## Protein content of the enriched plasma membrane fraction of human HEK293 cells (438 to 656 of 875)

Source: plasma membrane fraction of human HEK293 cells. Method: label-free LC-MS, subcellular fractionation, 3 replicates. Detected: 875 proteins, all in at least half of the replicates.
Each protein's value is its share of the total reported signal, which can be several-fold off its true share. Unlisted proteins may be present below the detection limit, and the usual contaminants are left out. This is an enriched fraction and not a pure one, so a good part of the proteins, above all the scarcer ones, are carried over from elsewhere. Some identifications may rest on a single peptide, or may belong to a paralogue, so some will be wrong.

Structural maintenance of chromosomes protein 2 (SMC2): 280 ppm, annotated in: nucleus and cytoplasm; Guanine nucleotide-binding protein G(i) subunit alpha-3 (GNAI3): 280 ppm, annotated in: cytoplasm and cell membrane; Eukaryotic translation initiation factor 3 subunit D (EIF3D): 280 ppm, annotated in: cytoplasm; Pyridoxal kinase (PDXK): 280 ppm, annotated in: cytoplasm and cytosol; Aladin (AAAS): 280 ppm, annotated in: nucleus and nuclear pore complex; Signal recognition particle 14 kDa protein (SRP14): 280 ppm, annotated in: cytoplasm; Tubulin--tyrosine ligase-like protein 12 (TTLL12): 270 ppm, annotated in: cytoplasm and midbody; Glypican-4 (GPC4): 270 ppm, annotated in: cell membrane and secreted; cDNA FLJ59739, highly similar to Protein transport protein Sec61 subunit alpha isoform 1 (SEC61A1): 270 ppm; Nuclear autoantigenic sperm protein (NASP): 270 ppm, annotated in: cytoplasm and nucleus; Brain-specific angiogenesis inhibitor 1-associated protein 2 (BAIAP2): 270 ppm.
SUMO-activating enzyme subunit 1 (SAE1): 270 ppm, annotated in: nucleus; Prefoldin subunit 5 (PFDN5): 270 ppm, annotated in: nucleus and cytoplasm; 26S proteasome non-ATPase regulatory subunit 11 (PSMD11): 270 ppm, annotated in: nucleus and cytoplasm; Spliceosome RNA helicase DDX39B (DDX39B): 270 ppm, annotated in: nucleus and cytoplasm; Eukaryotic translation initiation factor 4 gamma 1 (EIF4G1): 270 ppm; 1-phosphatidylinositol 4,5-bisphosphate phosphodiesterase (EC 3.1.4.11) (A0A087WT80): 270 ppm; Isocitrate dehydrogenase [NAD] subunit alpha, mitochondrial (IDH3A): 270 ppm, annotated in: mitochondrion; Clathrin light chain A (CLTA): 270 ppm, annotated in: cytoplasmic vesicle membrane and membrane; Small ribosomal subunit protein eS6 (RPS6): 270 ppm, annotated in: cytoplasm and nucleus; Glycerol-3-phosphate dehydrogenase, mitochondrial (GPD2): 260 ppm, annotated in: mitochondrion; Secretory carrier-associated membrane protein 3 (SCAMP3): 260 ppm, annotated in: membrane.
Polypeptide N-acetylgalactosaminyltransferase 2 (GALNT2): 260 ppm, annotated in: Golgi and secreted; BMP-2-inducible protein kinase (BMP2K): 260 ppm, annotated in: nucleus; FAS-associated factor 2 (FAF2): 260 ppm, annotated in: cytoplasm and lipid droplet; Protein O-GlcNAcase (OGA): 260 ppm, annotated in: nucleus and cytoplasm; Cytochrome c oxidase subunit 7A2, mitochondrial (Cytochrome c oxidase subunit VIIa polypeptide 2 (Liver), isoform CRA_a) (COX7A2): 260 ppm; Protein diaphanous homolog 1 (H9KV28): 260 ppm; Peroxiredoxin-4 (PRDX4): 260 ppm, annotated in: cytoplasm and endoplasmic reticulum; Sec1 family domain-containing protein 1 (SCFD1): 260 ppm, annotated in: cytoplasm and endoplasmic reticulum; Signal recognition particle 9 kDa protein (SRP9): 260 ppm, annotated in: cytoplasm; Leucyl-cystinyl aminopeptidase (LNPEP): 260 ppm, annotated in: cell membrane and secreted; Caldesmon (CALD1): 250 ppm.
Rho guanine nucleotide exchange factor 2 (ARHGEF2): 250 ppm, annotated in: cytoplasm and cytoskeleton; Chitinase domain-containing protein 1 (CHID1): 250 ppm, annotated in: secreted and lysosome; NADH dehydrogenase [ubiquinone] iron-sulfur protein 3, mitochondrial (NDUFS3): 250 ppm, annotated in: mitochondrion; Zinc finger CCCH-type antiviral protein 1 (ZC3HAV1): 250 ppm; Cytochrome c oxidase subunit NDUFA4 (NDUFA4): 250 ppm, annotated in: mitochondrion; Occludin (OCLN): 250 ppm; Phosphopentomutase (PGM2): 250 ppm, annotated in: cytoplasm and cytosol; 5'-AMP-activated protein kinase subunit gamma-1 (PRKAG1): 250 ppm; Poly(U)-binding-splicing factor PUF60 (A0A0J9YYL3): 240 ppm; Far upstream element-binding protein 2 (KHSRP): 240 ppm, annotated in: nucleus and cytoplasm; 26S proteasome regulatory subunit 8 (PSMC5): 240 ppm, annotated in: cytoplasm and nucleus.
Spectrin beta chain, non-erythrocytic 2 (SPTBN2): 240 ppm, annotated in: cytoplasm and cytoskeleton; BTB/POZ domain-containing protein KCTD12 (KCTD12): 240 ppm, annotated in: presynaptic cell membrane and postsynaptic cell membrane; Ribonuclease inhibitor (RNH1): 240 ppm, annotated in: cytoplasm and nucleus; Presequence protease, mitochondrial (PITRM1): 240 ppm, annotated in: mitochondrion; NADH dehydrogenase [ubiquinone] flavoprotein 1, mitochondrial (EC 1.6.99.3) (EC 7.1.1.2) (NDUFV1): 240 ppm; Kinetochore protein Spc24 (SPC24): 240 ppm; 1-phosphatidylinositol 4,5-bisphosphate phosphodiesterase delta-3 (PLCD3): 240 ppm, annotated in: membrane and cytoplasm; Coatomer subunit alpha (COPA): 240 ppm, annotated in: cytoplasm and Golgi; Metal cation symporter ZIP14 (SLC39A14): 230 ppm, annotated in: cell membrane and apical cell membrane; Dihydrolipoyllysine-residue acetyltransferase component of pyruvate dehydrogenase complex, mitochondrial (DLAT): 230 ppm, annotated in: mitochondrion; Galactokinase (GALK1): 230 ppm.
NADH dehydrogenase [ubiquinone] flavoprotein 2, mitochondrial (NDUFV2): 230 ppm; Large proline-rich protein BAG6 (BAG6): 230 ppm; Isocitrate dehydrogenase [NADP], mitochondrial (IDH2): 230 ppm, annotated in: mitochondrion; Splicing factor U2AF 65 kDa subunit (U2AF2): 220 ppm, annotated in: nucleus; Nuclear pore complex protein Nup93 (NUP93): 220 ppm, annotated in: nucleus and nuclear pore complex; Integrin alpha-6 (ITGA6): 220 ppm, annotated in: cell membrane; Coatomer subunit epsilon (COPE): 220 ppm, annotated in: cytoplasm and Golgi; Splicing factor 3B subunit 3 (SF3B3): 220 ppm, annotated in: nucleus; Serine/threonine-protein kinase 11-interacting protein (STK11IP): 220 ppm, annotated in: cytoplasm; NEDD8-conjugating enzyme Ubc12 (UBE2M): 220 ppm; NPC intracellular cholesterol transporter 2 (NPC2): 220 ppm.
Acetyl-CoA acetyltransferase, cytosolic (ACAT2): 220 ppm, annotated in: cytoplasm and cytosol; Solute carrier family 12 member 9 (SLC12A9): 210 ppm, annotated in: cell membrane and lysosome; AP-3 complex subunit beta-1 (AP3B1): 210 ppm, annotated in: cytoplasmic vesicle and clathrin-coated vesicle membrane; Hsp70-binding protein 1 (HSPBP1): 210 ppm; Heat shock 70 kDa protein 12A (HSPA12A): 210 ppm, annotated in: cytoplasm and nucleus; Serine/threonine-protein kinase PAK 2 (PAK2): 210 ppm, annotated in: cytoplasm and nucleus; Small ribosomal subunit protein uS11 (RPS14): 210 ppm, annotated in: cytoplasm and nucleus; RNA-binding protein 14 (RBM14): 210 ppm, annotated in: nucleus and nucleolus; Adenosylhomocysteinase (AHCY): 210 ppm, annotated in: cytoplasm and melanosome; Eukaryotic peptide chain release factor GTP-binding subunit ERF3A (GSPT1): 210 ppm; E3 ubiquitin-protein ligase CHIP (STUB1): 210 ppm, annotated in: cytoplasm and nucleus.
Cleavage and polyadenylation specificity factor subunit 5 (NUDT21): 210 ppm, annotated in: nucleus and cytoplasm; Small ribosomal subunit protein uS14 (RPS29): 210 ppm, annotated in: cytoplasm and cytosol; Reticulocalbin-2 (RCN2): 210 ppm, annotated in: endoplasmic reticulum; E3 UFM1-protein ligase 1 (UFL1): 210 ppm, annotated in: endoplasmic reticulum and cytoplasm; Transcription intermediary factor 1-beta (TRIM28): 200 ppm, annotated in: nucleus; NAD(P)H-hydrate epimerase (NAXE): 200 ppm, annotated in: mitochondrion and secreted; Chloride intracellular channel protein 4 (CLIC4): 200 ppm, annotated in: cytoplasm and cytoskeleton; Kinectin (KTN1): 200 ppm, annotated in: endoplasmic reticulum; Ubiquitin thioesterase (EC 3.4.19.12) (J3KR44): 200 ppm; Zinc finger CCCH domain-containing protein 15 (ZC3H15): 200 ppm, annotated in: cytoplasm and nucleus; Unconventional myosin-Va (MYO5A): 200 ppm.
Glyoxalase domain-containing protein 4 (F6TLX2): 200 ppm; Phosphate carrier protein, mitochondrial (SLC25A3): 200 ppm; Serine/arginine-rich-splicing factor 7 (SRSF7): 190 ppm; Proteasome activator complex subunit 1 (PSME1): 190 ppm; Aspartate aminotransferase, cytoplasmic (GOT1): 190 ppm, annotated in: cytoplasm; Gamma-glutamyl hydrolase (GGH): 190 ppm, annotated in: secreted and extracellular space; rRNA 2'-O-methyltransferase fibrillarin (FBL): 190 ppm, annotated in: nucleus and nucleolus; Aspartate--tRNA ligase, mitochondrial (DARS2): 190 ppm, annotated in: mitochondrion; Probable serine carboxypeptidase CPVL (CPVL): 190 ppm; U6 snRNA-associated Sm-like protein LSm2 (LSM2): 190 ppm, annotated in: nucleus; Nck-associated protein 1 (NCKAP1): 190 ppm, annotated in: cell membrane and cell projection.
Large ribosomal subunit protein uL29 (RPL35): 190 ppm, annotated in: cytoplasm; DDRGK domain-containing protein 1 (DDRGK1): 190 ppm, annotated in: endoplasmic reticulum; (E3-independent) E2 ubiquitin-conjugating enzyme (UBE2O): 190 ppm, annotated in: cytoplasm and nucleus; Phospholipid-transporting ATPase (EC 7.6.2.1) (ATP11A): 190 ppm; Protein PALS2 (PALS2): 190 ppm, annotated in: membrane; Signal recognition particle receptor subunit alpha (SRPRA): 190 ppm, annotated in: endoplasmic reticulum; ATP-dependent RNA helicase DHX15 (DHX15): 190 ppm, annotated in: nucleus and nucleolus; Lysine--tRNA ligase (KARS1): 180 ppm, annotated in: cytoplasm and cytosol; Transmembrane protein 43 (TMEM43): 180 ppm, annotated in: endoplasmic reticulum and nucleus; Heterogeneous nuclear ribonucleoprotein U-like protein 1 (HNRNPUL1): 180 ppm, annotated in: nucleus; E3 ubiquitin-protein ligase UBR4 (UBR4): 180 ppm, annotated in: cytoplasm and cytoskeleton.
Activating signal cointegrator 1 complex subunit 2 (ASCC2): 180 ppm, annotated in: nucleus; Ectonucleotide pyrophosphatase/phosphodiesterase family member 1 (ENPP1): 180 ppm, annotated in: cell membrane and basolateral cell membrane; Protein RCC2 (RCC2): 180 ppm, annotated in: nucleus and nucleolus; Small ribosomal subunit protein eS4, X isoform (RPS4X): 180 ppm, annotated in: cytoplasm and nucleus; Ubiquitin carboxyl-terminal hydrolase 10 (USP10): 180 ppm, annotated in: cytoplasm and nucleus; Lysosome membrane protein 2 (SCARB2): 180 ppm, annotated in: lysosome; N-alpha-acetyltransferase 15, NatA auxiliary subunit (NAA15): 170 ppm, annotated in: cytoplasm and nucleus; Endoplasmic reticulum metallopeptidase 1 (ERMP1): 170 ppm, annotated in: endoplasmic reticulum; Protein O-mannosyl-transferase TMTC3 (TMTC3): 170 ppm, annotated in: membrane and endoplasmic reticulum; DnaJ homolog subfamily C member 10 (DNAJC10): 170 ppm, annotated in: endoplasmic reticulum; Glycylpeptide N-tetradecanoyltransferase 1 (NMT1): 170 ppm, annotated in: cytoplasm and cytosol.
Mannosyl-oligosaccharide glucosidase (MOGS): 170 ppm, annotated in: endoplasmic reticulum; Dihydrolipoyl dehydrogenase, mitochondrial (DLD): 170 ppm, annotated in: mitochondrion and nucleus; STE20/SPS1-related proline-alanine-rich protein kinase (STK39): 170 ppm, annotated in: cytoplasm and nucleus; cAMP-dependent protein kinase type II-alpha regulatory subunit (PRKAR2A): 170 ppm, annotated in: cytoplasm and cell membrane; Ras GTPase-activating protein-binding protein 1 (G3BP1): 170 ppm, annotated in: cytoplasm and cytosol; DNA ligase 3 (LIG3): 170 ppm, annotated in: mitochondrion and nucleus; KN motif and ankyrin repeat domain-containing protein 2 (KANK2): 170 ppm, annotated in: cytoplasm and mitochondrion; Fanconi anemia group I protein (FANCI): 170 ppm, annotated in: nucleus and cytoplasm; ADP/ATP translocase 2 (SLC25A5): 170 ppm, annotated in: mitochondrion and membrane; PDZ and LIM domain protein 1 (PDLIM1): 160 ppm, annotated in: cytoplasm and cytoskeleton; Ragulator complex protein LAMTOR5 (LAMTOR5): 160 ppm.
Epiplakin (EPPK1): 160 ppm; Interleukin enhancer-binding factor 3 (ILF3): 160 ppm, annotated in: nucleus and nucleolus; Cadherin-2 (CDH2): 160 ppm, annotated in: cell membrane and sarcolemma; Large ribosomal subunit protein uL4 (RPL4): 160 ppm, annotated in: cytoplasm; Eukaryotic translation initiation factor 6 (EIF6): 160 ppm, annotated in: cytoplasm and nucleus; Kinesin-like protein KIF11 (KIF11): 160 ppm, annotated in: cytoplasm and cytoskeleton; Ras-related protein Rab-35 (RAB35): 160 ppm, annotated in: cell membrane and membrane; Lysosomal alpha-mannosidase (MAN2B1): 160 ppm, annotated in: lysosome; Importin-5 (IPO5): 160 ppm, annotated in: cytoplasm and nucleus; Isoleucine--tRNA ligase, cytoplasmic (IARS1): 160 ppm, annotated in: cytoplasm and cytosol; Galectin-3-binding protein (LGALS3BP): 160 ppm, annotated in: secreted and extracellular space.
Dynamin-2 (DNM2): 150 ppm, annotated in: cytoplasm and cytoskeleton; Golgi phosphoprotein 3 (GOLPH3): 150 ppm, annotated in: Golgi and mitochondrion; Cystathionine beta-synthase (CBS): 150 ppm, annotated in: cytoplasm and nucleus; Tryptophan--tRNA ligase, cytoplasmic (WARS1): 150 ppm, annotated in: cytoplasm; SH3KBP1 binding protein 1, isoform CRA_c (SH3KBP1-binding protein 1) (SHKBP1): 150 ppm; PITH domain-containing protein 1 (PITHD1): 150 ppm, annotated in: cytoplasm; Matrin-3 (MATR3): 150 ppm; ATP-dependent RNA helicase DHX29 (EC 3.6.4.13) (DEAH box protein 29) (A0A087WYN9): 150 ppm; mRNA turnover protein 4 homolog (MRTO4): 150 ppm, annotated in: nucleus and nucleolus; Calcium/calmodulin-dependent protein kinase type 1 (CAMK1): 150 ppm, annotated in: cytoplasm and nucleus; Prelamin-A/C (LMNA): 140 ppm, annotated in: nucleus and nucleoplasm.
Dynactin subunit 1 (DCTN1): 140 ppm; Mitochondrial-processing peptidase subunit beta (PMPCB): 140 ppm, annotated in: mitochondrion; UV excision repair protein RAD23 homolog A (RAD23A): 140 ppm, annotated in: nucleus; ATPase family AAA domain-containing protein 3A (ATAD3A): 140 ppm, annotated in: mitochondrion; Ubiquitin carboxyl-terminal hydrolase 11 (USP11): 140 ppm, annotated in: nucleus and cytoplasm; Asparagine synthetase [glutamine-hydrolyzing] (ASNS): 140 ppm; Inosine triphosphate pyrophosphatase (ITPA): 140 ppm, annotated in: cytoplasm; Calponin-3 (CNN3): 140 ppm; Prolyl endopeptidase (PREP): 140 ppm, annotated in: cytoplasm; Peroxiredoxin-like 2A (PRXL2A): 140 ppm, annotated in: cytoplasm and secreted; Cancer-related nucleoside-triphosphatase (NTPCR): 140 ppm.
CCHC-type zinc finger nucleic acid binding protein (CNBP): 140 ppm, annotated in: nucleus and cytoplasm; Aldehyde dehydrogenase family 3 member A2 (ALDH3A2): 140 ppm, annotated in: microsome membrane and endoplasmic reticulum; Alkyldihydroxyacetonephosphate synthase, peroxisomal (AGPS): 140 ppm, annotated in: peroxisome; Isochorismatase domain-containing protein 1 (ISOC1): 140 ppm; Endoplasmic reticulum resident protein 44 (ERP44): 140 ppm, annotated in: endoplasmic reticulum; Enhancer of mRNA-decapping protein 4 (EDC4): 140 ppm, annotated in: cytoplasm and p-body; Dystrobrevin alpha (DTNA): 130 ppm, annotated in: cytoplasm and synapse; N-alpha-acetyltransferase 25, NatB auxiliary subunit (NAA25): 130 ppm, annotated in: cytoplasm; Serine/threonine-protein phosphatase 2A 56 kDa regulatory subunit (PPP2R5D): 130 ppm; Dynein light chain roadblock-type 1 (DYNLRB1): 130 ppm; Apoptosis inhibitor 5 (API5): 130 ppm, annotated in: nucleus and cytoplasm.
Copine-1 (CPNE1): 130 ppm; Chloride intracellular channel protein 1 (CLIC1): 130 ppm, annotated in: nucleus and cytoplasm; Leucine-rich repeat-containing protein 47 (LRRC47): 130 ppm; Dehydrogenase/reductase SDR family member 4 (DHRS4): 130 ppm, annotated in: peroxisome and nucleus; Ubiquitin carboxyl-terminal hydrolase 5 (USP5): 130 ppm, annotated in: cytoplasm and stress granule; Glutamine synthetase (GLUL): 130 ppm, annotated in: cytoplasm and cytosol; Lanosterol 14-alpha demethylase (CYP51A1): 130 ppm, annotated in: endoplasmic reticulum and microsome membrane; Sterol carrier protein 2 (SCP2): 130 ppm, annotated in: peroxisome and cytoplasm; Heterogeneous nuclear ribonucleoprotein A/B (A0A087WZV1): 130 ppm; BRISC and BRCA1-A complex member 2 (BABAM2): 130 ppm; Probable 28S rRNA (cytosine(4447)-C(5))-methyltransferase (A0A087WV73): 130 ppm.
Nucleobindin-2 (NUCB2): 120 ppm, annotated in: Golgi and membrane; Spermidine synthase (SRM): 120 ppm; Heterogeneous nuclear ribonucleoprotein F (HNRNPF): 120 ppm, annotated in: nucleus and nucleoplasm; Alanine--tRNA ligase, mitochondrial (AARS2): 120 ppm, annotated in: mitochondrion; Fascin (FSCN1): 120 ppm, annotated in: cytoplasm and cytosol; Prolyl 3-hydroxylase 1 (P3H1): 120 ppm, annotated in: endoplasmic reticulum and secreted; Protein kish-A (TMEM167A): 120 ppm, annotated in: Golgi; Exocyst complex component 8 (EXOC8): 120 ppm, annotated in: cytoplasm and perinuclear region; Phosphatidylethanolamine-binding protein 1 (PEBP1): 120 ppm, annotated in: cytoplasm; 26S proteasome non-ATPase regulatory subunit 6 (PSMD6): 120 ppm; GTP-binding protein 1 (GTPBP1): 120 ppm, annotated in: cytoplasm.
Non-POU domain-containing octamer-binding protein (NONO): 120 ppm, annotated in: nucleus and nucleolus; Splicing factor, proline- and glutamine-rich (SFPQ): 120 ppm, annotated in: nucleus and cytoplasm; Annexin A7 (ANXA7): 120 ppm; FACT complex subunit SPT16 (SUPT16H): 120 ppm, annotated in: nucleus and chromosome; Cleavage and polyadenylation-specificity factor subunit 6 (CPSF6): 120 ppm; Protein arginine N-methyltransferase 5 (PRMT5): 120 ppm, annotated in: cytoplasm and nucleus; Large ribosomal subunit protein uL30 (RPL7): 110 ppm, annotated in: cytoplasm; Single-stranded DNA-binding protein, mitochondrial (SSBP1): 110 ppm, annotated in: mitochondrion; KH domain-containing, RNA-binding, signal transduction-associated protein 1 (KHDRBS1): 110 ppm, annotated in: nucleus and cytoplasm; Far upstream element-binding protein 3 (FUBP3): 110 ppm, annotated in: nucleus; Serine/arginine repetitive matrix protein 1 (SRRM1): 110 ppm.
Serine/arginine-rich splicing factor 9 (SRSF9): 110 ppm, annotated in: nucleus; NEDD8-activating enzyme E1 regulatory subunit (NAE1): 110 ppm, annotated in: cell membrane; Heterogeneous nuclear ribonucleoprotein H3 (HNRNPH3): 110 ppm, annotated in: nucleus; DNA-directed RNA polymerase II subunit RPB3 (POLR2C): 110 ppm, annotated in: nucleus; Xaa-Pro aminopeptidase 1 (XPNPEP1): 110 ppm; RNA-binding protein Raly (RALY): 110 ppm; Rab GDP dissociation inhibitor alpha (GDI1): 110 ppm, annotated in: cytoplasm and Golgi; Lon protease homolog, mitochondrial (LONP1): 110 ppm, annotated in: mitochondrion; Treacle protein (TCOF1): 110 ppm; ATPase GET3 (GET3): 110 ppm, annotated in: cytoplasm and endoplasmic reticulum.